## Krt23 – Keratin, type I cytoskeletal 23, Mus musculus [Q99PS0]

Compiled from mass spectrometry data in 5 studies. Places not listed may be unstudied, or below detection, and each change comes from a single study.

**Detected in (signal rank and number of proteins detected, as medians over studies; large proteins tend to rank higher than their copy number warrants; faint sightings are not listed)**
- saliva	#150 of 2700 (1 study)
- skin	#2100 of 5400 (2 studies, 1100 to 3200)
- forepaw	#1900 of 3500 (1 study)

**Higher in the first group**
- 4 weeks vs 1 week of age [kidney of C57BL/6J mice]: 1.9x (n=10)

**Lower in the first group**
- old vs young [back skin of mice]: 1.4x (n=4)
- imiquimod with vehicle gel vs vehicle gel only [back skin of adult mice]: 2.2x (n=6)